== VAMP4, Vesicle associated membrane protein 4, Sus scrofa ==

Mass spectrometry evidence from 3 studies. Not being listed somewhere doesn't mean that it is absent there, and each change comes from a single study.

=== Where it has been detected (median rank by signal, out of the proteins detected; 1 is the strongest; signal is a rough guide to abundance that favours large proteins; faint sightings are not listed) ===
* anterior pituitary cells | rank 3700 of 6400 (1 study)
* pituitary gland | rank 3700 of 6400 (1 study)
* pancreatic ductal organoids | rank 5000 of 8300 (1 study)